== Candida albicans ERV25, Endoplasmic reticulum vesicle protein 25 [Q5A302] ==

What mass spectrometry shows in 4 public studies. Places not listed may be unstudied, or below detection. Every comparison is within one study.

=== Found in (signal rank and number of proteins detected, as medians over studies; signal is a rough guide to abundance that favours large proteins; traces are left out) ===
cultured cells: no. 1500 of 3600 (3 studies, 900 to 1500)
bone marrow-derived macrophages (Mus musculus with Candida albicans): no. 3400 of 9300 (1 study)

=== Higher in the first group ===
Candida albicans SC5314 cells | Lee medium vs YNB minimal medium | 3.1× (n=4)
Candida albicans SC5314 cells | Spider medium vs YNB minimal medium | 2.1× (n=4)